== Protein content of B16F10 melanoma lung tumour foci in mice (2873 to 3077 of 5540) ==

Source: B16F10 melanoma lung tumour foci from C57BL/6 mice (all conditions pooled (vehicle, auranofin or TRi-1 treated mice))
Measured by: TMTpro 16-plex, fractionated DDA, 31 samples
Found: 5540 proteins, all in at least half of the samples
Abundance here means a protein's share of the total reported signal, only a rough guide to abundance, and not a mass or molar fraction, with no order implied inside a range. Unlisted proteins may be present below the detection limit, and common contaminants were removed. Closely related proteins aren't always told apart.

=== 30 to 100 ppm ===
ATP-binding cassette sub-family F member 3 (Abcf3); sn-1-specific diacylglycerol lipase ABHD11 (Abhd11); Peroxisomal acyl-coenzyme A oxidase 3 (Acox3); Lysosomal acid phosphatase (Acp2); Acetyl-coenzyme A synthetase 2-like, mitochondrial (Acss1); Adhesion G protein-coupled receptor F5 (Adgrf5); A-kinase anchor protein 9 (Akap9); Retinal dehydrogenase 2 (Aldh1a2); Anaphase-promoting complex subunit 1 (Anapc1); AP-1 complex subunit sigma-2 (Ap1s2); RNA helicase aquarius (Aqr); Rho GTPase-activating protein 31 (Arhgap31); ADP-ribosylation factor-like protein 1 (Arl1); Arylsulfatase A (Arsa); Isoaspartyl peptidase/L-asparaginase (Asrgl1); Ubiquitin-like protein ATG12 (Atg12); Sodium/potassium-transporting ATPase subunit beta-1 (Atp1b1); Ataxin-2 (Atxn2); Brain acid soluble protein 1 (Basp1); Lys-63-specific deubiquitinase BRCC36-like (Brcc3dc); BRI3-binding protein (Bri3bp); Bystin (Bysl).
Complement C1q subcomponent subunit C (C1qc); Cathelicidin antimicrobial peptide (Camp); CD99 antigen (Cd99); Parafibromin (Cdc73); Cyclin-dependent kinase 1 (Cdk1); Cyclin-dependent kinase 6 (Cdk6); Ceramide transfer protein (Cert1); Charged multivesicular body protein 2b (Chmp2b); Cold-inducible RNA-binding protein (Cirbp); CCR4-NOT transcription complex subunit 2 (Cnot2); CCR4-NOT transcription complex subunit 3 (Cnot3); Cytochrome c oxidase assembly factor 3 homolog, mitochondrial (Coa3); Procollagen galactosyltransferase 1 (Colgalt1); Catechol O-methyltransferase domain-containing protein 1 (Comtd1); RNA polymerase II subunit A C-terminal domain phosphatase (Ctdp1); Spliceosome-associated protein CWC15 homolog (Cwc15); Coxsackievirus and adenovirus receptor homolog (Cxadr); Cytochrome P450 2B19 (Cyp2b19); DnaJ homolog subfamily B member 6 (Dnajb6); Deoxyribonuclease-2-alpha (Dnase2); Dedicator of cytokinesis protein 6 (Dock6); Dedicator of cytokinesis protein 9 (Dock9).
Dolichol-phosphate mannosyltransferase subunit 3 (Dpm3); Thymidylate kinase (Dtymk); Elongator complex protein 3 (Elp3); ER membrane protein complex subunit 6 (Emc6); Erlin-1 (Erlin1); Endoplasmic reticulum metallopeptidase 1 (Ermp1); Exocyst complex component 5 (Exoc5); Exocyst complex component 7 (Exoc7); Exosome complex component 10 (Exosc10); Acyl-CoA (8-3)-desaturase (Fads1); Ferrochelatase, mitochondrial (Fech); Peptidyl-prolyl cis-trans isomerase FKBP11 (Fkbp11); Filamin-C (Flnc); RNA-binding protein FXR2 (Fxr2); Large ribosomal subunit protein mL64 (Gadd45gip1); Polypeptide N-acetylgalactosaminyltransferase 1 (Galnt1); Transcriptional repressor p66 alpha (Gatad2a); Guanine nucleotide-binding protein G(I)/G(S)/G(O) subunit gamma-10 (Gng10); Golgin subfamily A member 3 (Golga3); Golgin subfamily A member 5 (Golga5); Golgi membrane protein 1 (Golm1); Golgi phosphoprotein 3 (Golph3).
Alanine aminotransferase 1 (Gpt); E3 ubiquitin-protein ligase HECTD3 (Hectd3); Probable E3 ubiquitin-protein ligase HERC4 (Herc4); E3 ISG15--protein ligase Herc6 (Herc6); Heparanase (Hpse); Heat shock factor-binding protein 1 (Hsbp1); (3R)-3-hydroxyacyl-CoA dehydrogenase (Hsd17b8); Huntingtin (Htt); Huntingtin-interacting protein K (Hypk); Inverted formin-2 (Inf2); Iron-sulfur cluster assembly 2 homolog, mitochondrial (Isca2); Interferon-stimulated gene 20 kDa protein (Isg20); IST1 homolog (Ist1); E3 ubiquitin-protein ligase Itchy (Itch); Integrin alpha-2 (Itga2); Integrin alpha-9 (Itga9); Uncharacterized protein KIAA2013 (Kiaa2013); Serine beta-lactamase-like protein LACTB, mitochondrial (Lactb); LanC-like protein 2 (Lancl2); Legumain (Lgmn); Hormone-sensitive lipase (Lipe); Lethal(2) giant larvae protein homolog 1 (Llgl1).
U6 snRNA-associated Sm-like protein LSm4 (Lsm4); U6 snRNA-associated Sm-like protein LSm8 (Lsm8); Putative RNA-binding protein Luc7-like 1 (Luc7l); Lymphocyte antigen 6C1 (Ly6c1/Ly6c2); Lymphocyte antigen 75 (Ly75); Protein LZIC (Lzic); Endoplasmic reticulum mannosyl-oligosaccharide 1,2-alpha-mannosidase (Man1b1); Microtubule-associated protein 1B (Map1b); Serine/threonine-protein kinase MARK2 (Mark2); Multiple epidermal growth factor-like domains protein 6 (Megf6); MICOS complex subunit Mic10 (Micos10); Mid1-interacting protein 1 (Mid1ip1); Small ribosomal subunit protein uS5m (Mrps5); NADH-ubiquinone oxidoreductase chain 5 (Mtnd5); Unconventional myosin-If (Myo1f); Condensin-2 complex subunit G2 (Ncapg2); Nuclear cap-binding protein subunit 3 (Ncbp3); Protein NDRG1 (Ndrg1); NADH dehydrogenase [ubiquinone] 1 beta subcomplex subunit 7 (Ndufb7); NADH dehydrogenase [ubiquinone] iron-sulfur protein 4, mitochondrial (Ndufs4); Ubiquitin-like protein NEDD8 (Nedd8); Nuclear factor 1 C-type (Nfic).
NFU1 iron-sulfur cluster scaffold homolog, mitochondrial (Nfu1); 60S ribosome subunit biogenesis protein NIP7 homolog (Nip7); NLR family member X1 (Nlrx1); H/ACA ribonucleoprotein complex subunit 3 (Nop10); Nucleolar protein 16 (Nop16); Diphosphoinositol polyphosphate phosphohydrolase 1 (Nudt3); Nuclear pore complex protein Nup54 (Nup54); 2'-5'-oligoadenylate synthase 1A (Oas1a); Poly(A) polymerase alpha (Papola/Papolb); Bifunctional 3'-phosphoadenosine 5'-phosphosulfate synthase 1 (Papss1); Protein polybromo-1 (Pbrm1); Procollagen C-endopeptidase enhancer 1 (Pcolce); Phosducin-like protein 3 (Pdcl3); Peroxisomal membrane protein PEX14 (Pex14); PILR alpha-associated neural protein (Pianp); Phosphatidylinositol 3-kinase regulatory subunit alpha (Pik3r1); Phosphatidylinositol 5-phosphate 4-kinase type-2 beta (Pip4k2b); Phosphatidylinositol 5-phosphate 4-kinase type-2 gamma (Pip4k2c); Membrane-associated phosphatidylinositol transfer protein 2 (Pitpnm2); 1-phosphatidylinositol 4,5-bisphosphate phosphodiesterase delta-1 (Plcd1); Phospholipid transfer protein (Pltp); Plexin-D1 (Plxnd1).
Suppressor of SWI4 1 homolog (Ppan); Serine/threonine-protein phosphatase 2A catalytic subunit beta isoform (Ppp2cb); Uncharacterized protein KIAA0930 homolog (Q3UE31); Ras-related protein Rab-8B (Rab8b); Rab GTPase-activating protein 1 (Rabgap1); Receptor activity-modifying protein 2 (Ramp2); Ras-related protein Rap-1A (Rap1a); RAS guanyl-releasing protein 2 (Rasgrp2); Splicing factor 45 (Rbm17); RNA-binding protein 26 (Rbm26); RNA-binding motif, single-stranded-interacting protein 1 (Rbms1); RNA-binding protein with multiple splicing (Rbpms); Replication factor C subunit 3 (Rfc3); Ribonuclease H2 subunit A (Rnaseh2a); E3 ubiquitin-protein ligase RNF181 (Rnf181); E3 ubiquitin-protein ligase RNF31 (Rnf31); E3 ubiquitin-protein ligase BRE1B (Rnf40); Large ribosomal subunit protein eL37 (Rpl37); Ribonuclease P protein subunit p30 (Rpp30); Regulation of nuclear pre-mRNA domain-containing protein 2 (Rprd2); Rhotekin (Rtkn); Secretory carrier-associated membrane protein 1 (Scamp1).
Secernin-2 (Scrn2); Actin-histidine N-methyltransferase (Setd3); Pulmonary surfactant-associated protein D (Sftpd); Serine hydroxymethyltransferase, cytosolic (Shmt1); Stromal membrane-associated protein 2 (Smap2); SWI/SNF-related matrix-associated actin-dependent regulator of chromatin subfamily E member 1 (Smarce1); Sphingomyelin phosphodiesterase 2 (Smpd2); Cyclic GMP-AMP phosphodiesterase SMPDL3A (Smpdl3a); Sorting nexin-4 (Snx4); Sorting nexin-8 (Snx8); Spectrin beta chain, erythrocytic (Sptb); Type 2 lactosamine alpha-2,3-sialyltransferase (St3gal6); Stromal interaction molecule 1 (Stim1); Serine/threonine-protein kinase 38 (Stk38); Striatin-interacting protein 1 (Strip1); Syntaxin-11 (Stx11); Syntaxin-18 (Stx18); ATP-dependent RNA helicase SUPV3L1, mitochondrial (Supv3l1); Tyrosine-protein kinase SYK (Syk); Nesprin-1 (Syne1); Serine/threonine-protein kinase TBK1 (Tbk1); Transducin beta-like protein 3 (Tbl3).
Testis-expressed protein 264 homolog (Tex264); Tuftelin-interacting protein 11 (Tfip11); Mitochondrial import inner membrane translocase subunit Tim13 (Timm13); Mitochondrial import inner membrane translocase subunit Tim8 B (Timm8b); Mitochondrial import inner membrane translocase subunit Tim9 (Timm9); Transmembrane emp24 domain-containing protein 3 (Tmed3); Transmembrane protein 11, mitochondrial (Tmem11); Trafficking protein particle complex subunit 4 (Trappc4); Trafficking protein particle complex subunit 6B (Trappc6b); E3 ubiquitin/ISG15 ligase TRIM25 (Trim25); Gamma-tubulin complex component 6 (Tubgcp6); Ubiquitin-like domain-containing CTD phosphatase 1 (Ublcp1); Uridine-cytidine kinase 1 (Uck1); Cytochrome b-c1 complex subunit 9 (Uqcr10); Uroporphyrinogen decarboxylase (Urod); Ubiquitin carboxyl-terminal hydrolase 10 (Usp10); U3 small nucleolar RNA-associated protein 18 homolog (Utp18); Vesicle-associated membrane protein 7 (Vamp7); Vacuolar protein sorting-associated protein 16 homolog (Vps16); Vacuolar protein sorting-associated protein 28 homolog (Vps28); Vacuolar protein sorting-associated protein 53 homolog (Vps53); WASH complex subunit 1 (Washc1).
WASH complex subunit 2 (Washc2); WD repeat- and FYVE domain-containing protein 4 (Wdfy4); Ribosome biogenesis protein WDR12 (Wdr12); WD repeat-containing protein 43 (Wdr43); WD repeat-containing protein 81 (Wdr81); Tyrosine-protein kinase Yes (Yes1); Zinc finger protein 638 (Znf638).